## aapP – General amino acid ABC transporter, ATP-binding protein in Pseudomonas putida [Q88NB2]

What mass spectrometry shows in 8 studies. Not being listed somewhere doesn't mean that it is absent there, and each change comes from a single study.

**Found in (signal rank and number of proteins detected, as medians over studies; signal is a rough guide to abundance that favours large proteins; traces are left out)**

- cultured cells  #670 of 2000 (6 studies, 520 to 1300)

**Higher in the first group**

- gacA deletion vs parent strain [engineered Pseudomonas putida KT2440 strain 2162 cells]: quantified only in gacA deletion (n=4)

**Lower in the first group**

- 2-aminoethylphosphonate as sole phosphorus source vs low phosphate [membrane-enriched fraction of cultured Pseudomonas putida BIRD-1 ΔaepXVW mutant cells]: 65× (n=3)
- L-malate added to D-alanine vs D-alanine alone [engineered Pseudomonas putida KT2440 strain grown in M9 minimal medium]: 3.5× (n=3)
- isoprenol vs no isoprenol [Pseudomonas putida KT2440 strain HGL0500 cultured in M9 glucose medium]: 2.4× (n=3)
- isoprenol vs no isoprenol [Pseudomonas putida KT2440 strain HGL0638 cultured in M9 glucose medium]: 6.7× (n=3)